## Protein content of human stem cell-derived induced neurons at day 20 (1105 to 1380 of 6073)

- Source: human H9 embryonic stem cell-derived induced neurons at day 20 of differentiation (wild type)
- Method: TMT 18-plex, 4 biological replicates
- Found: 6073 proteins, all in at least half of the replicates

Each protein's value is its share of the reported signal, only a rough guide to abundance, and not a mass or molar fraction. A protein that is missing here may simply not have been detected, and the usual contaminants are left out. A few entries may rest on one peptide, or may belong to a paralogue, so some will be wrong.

- RAB2B – Ras-related protein Rab-2B: 0.023%
- KHDRBS1 – KH domain-containing, RNA-binding, signal transduction-associated protein 1: 0.023%
- SND1 – Staphylococcal nuclease domain-containing protein 1: 0.023%
- NCBP1 – Nuclear cap-binding protein subunit 1: 0.023%
- HSD17B4 – Peroxisomal multifunctional enzyme type 2: 0.023%
- DARS1 – Aspartate--tRNA ligase, cytoplasmic: 0.023%
- ARF3 – ADP-ribosylation factor 3: 0.023%
- EIF4B – Eukaryotic translation initiation factor 4B: 0.023%
- UQCRC1 – Cytochrome b-c1 complex subunit 1, mitochondrial: 0.023%
- IST1 – IST1 homolog: 0.023%
- PRPH – Peripherin: 0.023%
- AMPD2 – AMP deaminase 2: 0.023%
- VAV2 – Guanine nucleotide exchange factor VAV2: 0.023%
- FERMT2 – Fermitin family homolog 2: 0.023%
- MARS1 – Methionine--tRNA ligase, cytoplasmic: 0.023%
- NENF – Neudesin: 0.023%
- PSMD10 – 26S proteasome non-ATPase regulatory subunit 10: 0.023%
- TIMM44 – Mitochondrial import inner membrane translocase subunit TIM44: 0.023%
- NFASC – Neurofascin: 0.023%
- KIF3A – Kinesin-like protein KIF3A: 0.023%
- CRACD – Capping protein-inhibiting regulator of actin dynamics: 0.023%
- ANKFY1 – Rabankyrin-5: 0.023%
- NCAM2 – Neural cell adhesion molecule 2: 0.023%
- PPP3CB – Serine/threonine-protein phosphatase 2B catalytic subunit beta isoform: 0.023%
- CDK5 – Cyclin-dependent kinase 5: 0.022%
- QPRT – Nicotinate-nucleotide pyrophosphorylase [carboxylating]: 0.022%
- RER1 – Protein RER1: 0.022%
- SYP – Synaptophysin: 0.022%
- RPL29 – Large ribosomal subunit protein eL29: 0.022%
- ATP2B2 – Plasma membrane calcium-transporting ATPase 2: 0.022%
- TOLLIP – Toll-interacting protein: 0.022%
- RPS2 – Small ribosomal subunit protein uS5: 0.022%
- ARF5 – ADP-ribosylation factor 5: 0.022%
- SRSF9 – Serine/arginine-rich splicing factor 9: 0.022%
- AGAP3 – Arf-GAP with GTPase, ANK repeat and PH domain-containing protein 3: 0.022%
- FMR1 – Fragile X messenger ribonucleoprotein 1: 0.022%
- MACROH2A2 – Core histone macro-H2A.2: 0.022%
- FLOT1 – Flotillin-1: 0.022%
- XPO5 – Exportin-5: 0.022%
- KIF1A – Kinesin-like protein KIF1A: 0.022%
- MYL6 – Myosin light polypeptide 6: 0.022%
- CTNND1 – Catenin delta-1: 0.022%
- EIF3D – Eukaryotic translation initiation factor 3 subunit D: 0.022%
- HMGB3 – High mobility group protein B3: 0.022%
- SH3GL1 – Endophilin-A2: 0.022%
- NDUFAF2 – NADH dehydrogenase [ubiquinone] 1 alpha subcomplex assembly factor 2: 0.022%
- TWF1 – Twinfilin-1: 0.022%
- TRAPPC8 – Trafficking protein particle complex subunit 8: 0.022%
- RCOR3 – REST corepressor 3: 0.022%
- RPS5 – Small ribosomal subunit protein uS7: 0.022%
- PTBP2 – Polypyrimidine tract-binding protein 2: 0.022%
- SLC4A8 – Electroneutral sodium bicarbonate exchanger 1: 0.022%
- DNAJA2 – DnaJ homolog subfamily A member 2: 0.022%
- STAM – Signal transducing adapter molecule 1: 0.022%
- CPD – Carboxypeptidase D: 0.022%
- GSS – Glutathione synthetase: 0.022%
- NHERF1 – Na(+)/H(+) exchange regulatory cofactor NHE-RF1: 0.022%
- AFG3L2 – Mitochondrial inner membrane m-AAA protease component AFG3L2: 0.022%
- MCM3 – DNA replication licensing factor MCM3: 0.022%
- PRP4K – Serine/threonine-protein kinase PRP4 homolog: 0.022%
- RUVBL2 – RuvB-like 2: 0.022%
- GTF3C5 – General transcription factor 3C polypeptide 5: 0.022%
- DICER1 – Endoribonuclease Dicer: 0.022%
- FGD4 – FYVE, RhoGEF and PH domain-containing protein 4: 0.022%
- PTRHD1 – Putative peptidyl-tRNA hydrolase PTRHD1: 0.022%
- LRPAP1 – Alpha-2-macroglobulin receptor-associated protein: 0.022%
- AIP – AH receptor-interacting protein: 0.022%
- CAMK2B – Calcium/calmodulin-dependent protein kinase type II subunit beta: 0.022%
- SUPT6H – Transcription elongation factor SPT6: 0.022%
- ARGLU1 – Arginine and glutamate-rich protein 1: 0.022%
- PCCA – Propionyl-CoA carboxylase alpha chain, mitochondrial: 0.022%
- HAGH – Hydroxyacylglutathione hydrolase, mitochondrial: 0.022%
- TOMM70 – Mitochondrial import receptor subunit TOM70: 0.022%
- DAAM1 – Disheveled-associated activator of morphogenesis 1: 0.022%
- BCR – Breakpoint cluster region protein: 0.022%
- DDX21 – Nucleolar RNA helicase 2: 0.022%
- LPHN2 – B1ALU1_HUMAN Latrophilin-2: 0.022%
- PTGES2 – Prostaglandin E synthase 2: 0.022%
- TARDBP – TAR DNA-binding protein 43: 0.022%
- UMPS – Uridine 5'-monophosphate synthase: 0.022%
- GPX1 – Glutathione peroxidase 1: 0.022%
- CHAMP1 – Chromosome alignment-maintaining phosphoprotein 1: 0.022%
- SYN1 – Synapsin-1: 0.022%
- GSTM3 – Glutathione S-transferase Mu 3: 0.022%
- SYNE2 – Nesprin-2: 0.022%
- PRDX4 – Peroxiredoxin-4: 0.021%
- GYS1 – Glycogen [starch] synthase, muscle: 0.021%
- CDK11B – Cyclin-dependent kinase 11B: 0.021%
- KIF1B – Kinesin-like protein KIF1B: 0.021%
- TTC5 – Tetratricopeptide repeat protein 5: 0.021%
- CPT2 – Carnitine O-palmitoyltransferase 2, mitochondrial: 0.021%
- UCHL3 – Ubiquitin carboxyl-terminal hydrolase isozyme L3: 0.021%
- BCAP29 – B-cell receptor-associated protein 29: 0.021%
- NRDC – Nardilysin: 0.021%
- PUF60 – Poly(U)-binding-splicing factor PUF60: 0.021%
- NDRG1 – Protein NDRG1: 0.021%
- CUL4B – Cullin-4B: 0.021%
- MECP2 – Methyl-CpG-binding protein 2: 0.021%
- OCIAD1 – OCIA domain-containing protein 1: 0.021%
- SMAD4 – Mothers against decapentaplegic homolog 4: 0.021%
- PTPN23 – Tyrosine-protein phosphatase non-receptor type 23: 0.021%
- CNOT1 – CCR4-NOT transcription complex subunit 1: 0.021%
- ITSN1 – Intersectin-1: 0.021%
- CALM1 – CALM_HUMAN Calmodulin: 0.021%
- DYNLL1 – Dynein light chain 1, cytoplasmic: 0.021%
- TCEA1 – Transcription elongation factor A protein 1: 0.021%
- GIT2 – ARF GTPase-activating protein GIT2: 0.021%
- PFN2 – Profilin-2: 0.021%
- ADSS2 – Adenylosuccinate synthetase isozyme 2: 0.021%
- MBD3 – Methyl-CpG-binding domain protein 3: 0.021%
- PSMB6 – Proteasome subunit beta type-6: 0.021%
- AP2A2 – AP-2 complex subunit alpha-2: 0.021%
- ZNF532 – Zinc finger protein 532: 0.021%
- FADS2 – Acyl-CoA 6-desaturase: 0.021%
- SCCPDH – Saccharopine dehydrogenase-like oxidoreductase: 0.021%
- EMC1 – ER membrane protein complex subunit 1: 0.021%
- IQSEC1 – IQ motif and SEC7 domain-containing protein 1: 0.021%
- ENY2 – Transcription and mRNA export factor ENY2: 0.021%
- TRHDE – Thyrotropin-releasing hormone-degrading ectoenzyme: 0.021%
- DBNL – Drebrin-like protein: 0.021%
- HIP1 – Huntingtin-interacting protein 1: 0.021%
- FXR1 – RNA-binding protein FXR1: 0.021%
- SLC38A10 – Solute carrier family 38 member 10: 0.021%
- SMPD3 – Sphingomyelin phosphodiesterase 3: 0.021%
- ENSA – Alpha-endosulfine: 0.021%
- FKBP2 – Peptidyl-prolyl cis-trans isomerase FKBP2: 0.021%
- TRRAP – Transformation/transcription domain-associated protein: 0.021%
- NDUFS7 – NADH dehydrogenase [ubiquinone] iron-sulfur protein 7, mitochondrial: 0.021%
- SACS – Sacsin: 0.021%
- BAIAP2 – BAR/IMD domain-containing adapter protein 2: 0.021%
- ITM2B – Integral membrane protein 2B: 0.021%
- CTBP2 – C-terminal-binding protein 2: 0.021%
- VPS18 – Vacuolar protein sorting-associated protein 18 homolog: 0.021%
- BSCL2 – Seipin: 0.021%
- PDS5A – Sister chromatid cohesion protein PDS5 homolog A: 0.021%
- GOLGA2 – Golgin subfamily A member 2: 0.021%
- GFRA1 – GDNF family receptor alpha-1: 0.021%
- CADM3 – Cell adhesion molecule 3: 0.021%
- SNX30 – Sorting nexin-30: 0.021%
- CFDP1 – Craniofacial development protein 1: 0.02%
- SLC25A10 – B4DLN1_HUMAN Mitochondrial dicarboxylate carrier: 0.02%
- YES1 – Tyrosine-protein kinase Yes: 0.02%
- SCAF4 – SR-related and CTD-associated factor 4: 0.02%
- MRPL49 – Large ribosomal subunit protein mL49: 0.02%
- TPD52L2 – Tumor protein D54: 0.02%
- HIP1R – Huntingtin-interacting protein 1-related protein: 0.02%
- KALRN – Kalirin: 0.02%
- TTC28 – Tetratricopeptide repeat protein 28: 0.02%
- NDRG3 – Protein NDRG3: 0.02%
- MICALL1 – MICAL-like protein 1: 0.02%
- GPC4 – Glypican-4: 0.02%
- KIF2A – Kinesin-like protein KIF2A: 0.02%
- HIBCH – 3-hydroxyisobutyryl-CoA hydrolase, mitochondrial: 0.02%
- PRDX3 – Thioredoxin-dependent peroxide reductase, mitochondrial: 0.02%
- AASS – Alpha-aminoadipic semialdehyde synthase, mitochondrial: 0.02%
- RIC8A – Chaperone Ric-8A: 0.02%
- MAP4K5 – Mitogen-activated protein kinase kinase kinase kinase 5: 0.02%
- EIF2A – Eukaryotic translation initiation factor 2A: 0.02%
- RNMT – mRNA cap guanine-N(7) methyltransferase: 0.02%
- SRGAP2 – SLIT-ROBO Rho GTPase-activating protein 2: 0.02%
- LONP1 – Lon protease homolog, mitochondrial: 0.02%
- RPL23 – Large ribosomal subunit protein uL14: 0.02%
- SPIN1 – Spindlin-1: 0.02%
- LAP3 – Cytosol aminopeptidase: 0.02%
- RTCB – RNA-splicing ligase RtcB homolog: 0.02%
- TRIM36 – E3 ubiquitin-protein ligase TRIM36: 0.02%
- KPNA1 – Importin subunit alpha-5: 0.02%
- STK24 – Serine/threonine-protein kinase 24: 0.02%
- PHYHIPL – Phytanoyl-CoA hydroxylase-interacting protein-like: 0.02%
- TPPP3 – Tubulin polymerization-promoting protein family member 3: 0.02%
- ACOT2 – Acyl-coenzyme A thioesterase 2, mitochondrial: 0.02%
- PLCB3 – 1-phosphatidylinositol 4,5-bisphosphate phosphodiesterase beta-3: 0.02%
- SON – Protein SON: 0.02%
- CAMK2G – Calcium/calmodulin-dependent protein kinase type II subunit gamma: 0.02%
- SKIC3 – Superkiller complex protein 3: 0.02%
- EIF4G3 – Eukaryotic translation initiation factor 4 gamma 3: 0.02%
- STRIP1 – Striatin-interacting protein 1: 0.02%
- SRSF11 – Serine/arginine-rich splicing factor 11: 0.02%
- RPN2 – Dolichyl-diphosphooligosaccharide--protein glycosyltransferase subunit 2: 0.02%
- EIF4A1 – Eukaryotic initiation factor 4A-I: 0.02%
- PFKL – ATP-dependent 6-phosphofructokinase, liver type: 0.02%
- TRIM2 – Tripartite motif-containing protein 2: 0.02%
- KARS1 – Lysine--tRNA ligase: 0.02%
- GTF3C1 – General transcription factor 3C polypeptide 1: 0.02%
- CHD7 – Chromodomain-helicase-DNA-binding protein 7: 0.02%
- NHLRC2 – NHL repeat-containing protein 2: 0.02%
- KDM5C – Lysine-specific demethylase 5C: 0.02%
- EIF2S3 – Eukaryotic translation initiation factor 2 subunit 3: 0.02%
- CERT1 – Ceramide transfer protein: 0.02%
- SRP14 – Signal recognition particle 14 kDa protein: 0.02%
- GFUS – GDP-L-fucose synthase: 0.02%
- PSPC1 – Paraspeckle component 1: 0.02%
- NDUFB3 – NADH dehydrogenase [ubiquinone] 1 beta subcomplex subunit 3: 0.02%
- PAICS – Bifunctional phosphoribosylaminoimidazole carboxylase/phosphoribosylaminoimidazole succinocarboxamide synthetase: 0.02%
- GNA13 – Guanine nucleotide-binding protein subunit alpha-13: 0.02%
- AIFM1 – Apoptosis-inducing factor 1, mitochondrial: 0.02%
- TSNAX – Translin-associated protein X: 0.02%
- WTAP – Pre-mRNA-splicing regulator WTAP: 0.02%
- GLYR1 – Cytokine-like nuclear factor N-PAC: 0.02%
- TFG – Protein TFG: 0.02%
- HSPA6 – Heat shock 70 kDa protein 6: 0.02%
- RHOC – Rho-related GTP-binding protein RhoC: 0.02%
- LRCH2 – Leucine-rich repeat and calponin homology domain-containing protein 2: 0.02%
- PDS5B – Sister chromatid cohesion protein PDS5 homolog B: 0.02%
- STRN – Striatin: 0.019%
- NPTN – Neuroplastin: 0.019%
- CNTN1 – Contactin-1: 0.019%
- HCFC1 – Host cell factor 1: 0.019%
- NUDT21 – Cleavage and polyadenylation specificity factor subunit 5: 0.019%
- RSL1D1 – Ribosomal L1 domain-containing protein 1: 0.019%
- CHERP – Calcium homeostasis endoplasmic reticulum protein: 0.019%
- SNW1 – SNW domain-containing protein 1: 0.019%
- RPS18 – Small ribosomal subunit protein uS13: 0.019%
- KDM1A – Lysine-specific histone demethylase 1A: 0.019%
- ERC1 – ELKS/Rab6-interacting/CAST family member 1: 0.019%
- PALS2 – Protein PALS2: 0.019%
- RTRAF – RNA transcription, translation and transport factor protein: 0.019%
- TKFC – Triokinase/FMN cyclase: 0.019%
- ECHS1 – Enoyl-CoA hydratase, mitochondrial: 0.019%
- PPP1R8 – Nuclear inhibitor of protein phosphatase 1: 0.019%
- SARS2 – Serine--tRNA ligase, mitochondrial: 0.019%
- ZNF638 – Zinc finger protein 638: 0.019%
- PI4KA – Phosphatidylinositol 4-kinase alpha: 0.019%
- PIK3C3 – Phosphatidylinositol 3-kinase catalytic subunit type 3: 0.019%
- PPIP5K2 – Inositol hexakisphosphate and diphosphoinositol-pentakisphosphate kinase 2: 0.019%
- RAD23A – UV excision repair protein RAD23 homolog A: 0.019%
- PLEKHA5 – Pleckstrin homology domain-containing family A member 5: 0.019%
- EIF3J – Eukaryotic translation initiation factor 3 subunit J: 0.019%
- LRRC47 – Leucine-rich repeat-containing protein 47: 0.019%
- RAB8B – Ras-related protein Rab-8B: 0.019%
- KIF21A – Kinesin-like protein KIF21A: 0.019%
- GRK2 – Beta-adrenergic receptor kinase 1: 0.019%
- ARFGEF1 – Brefeldin A-inhibited guanine nucleotide-exchange protein 1: 0.019%
- RPTOR – Regulatory-associated protein of mTOR: 0.019%
- ENO2 – Gamma-enolase: 0.019%
- CYCS – Cytochrome c: 0.019%
- HEATR1 – HEAT repeat-containing protein 1: 0.019%
- LMBRD2 – G-protein coupled receptor-associated protein LMBRD2: 0.019%
- DHX29 – ATP-dependent RNA helicase DHX29: 0.019%
- PRMT5 – Protein arginine N-methyltransferase 5: 0.019%
- ARL8B – ADP-ribosylation factor-like protein 8B: 0.019%
- MTCH2 – Mitochondrial carrier homolog 2: 0.019%
- MAP2K3 – Dual specificity mitogen-activated protein kinase kinase 3: 0.019%
- NCK2 – Cytoplasmic protein NCK2: 0.019%
- NDUFA4 – Cytochrome c oxidase subunit NDUFA4: 0.019%
- SPCS2 – Signal peptidase complex subunit 2: 0.019%
- EPHB2 – Ephrin type-B receptor 2: 0.019%
- THUMPD1 – THUMP domain-containing protein 1: 0.019%
- CIAPIN1 – Anamorsin: 0.019%
- ASPH – Aspartyl/asparaginyl beta-hydroxylase: 0.019%
- PITPNA – Phosphatidylinositol transfer protein alpha isoform: 0.019%
- PSIP1 – PC4 and SFRS1-interacting protein: 0.019%
- IMPA1 – Inositol monophosphatase 1: 0.019%
- PMEL – Melanocyte protein PMEL: 0.019%
- RNF40 – E3 ubiquitin-protein ligase BRE1B: 0.019%
- PELP1 – Proline-, glutamic acid- and leucine-rich protein 1: 0.019%
- VAPB – Vesicle-associated membrane protein-associated protein B/C: 0.019%
- IQSEC3 – IQ motif and SEC7 domain-containing protein 3: 0.019%
- TOR1AIP1 – Torsin-1A-interacting protein 1: 0.019%
- ATXN2L – Ataxin-2-like protein: 0.019%
- RAP2C – Ras-related protein Rap-2c: 0.018%
- ACSL3 – Fatty acid CoA ligase Acsl3: 0.018%
- RNPEP – Aminopeptidase B: 0.018%
- WDFY1 – WD repeat and FYVE domain-containing protein 1: 0.018%
- ABHD16A – Phosphatidylserine lipase ABHD16A: 0.018%
- LINGO1 – Leucine-rich repeat and immunoglobulin-like domain-containing nogo receptor-interacting protein 1: 0.018%
- SUPT5H – Transcription elongation factor SPT5: 0.018%
- SKP1 – S-phase kinase-associated protein 1: 0.018%
- IGSF3 – Immunoglobulin superfamily member 3: 0.018%
- RPL27 – Large ribosomal subunit protein eL27: 0.018%
- ABCE1 – ATP-binding cassette sub-family E member 1: 0.018%
- GMFB – Glia maturation factor beta: 0.018%
- CYB5B – Cytochrome b5 type B: 0.018%
- NDUFA9 – NADH dehydrogenase [ubiquinone] 1 alpha subcomplex subunit 9, mitochondrial: 0.018%
- CHGB – Secretogranin-1: 0.018%
- EIF3E – Eukaryotic translation initiation factor 3 subunit E: 0.018%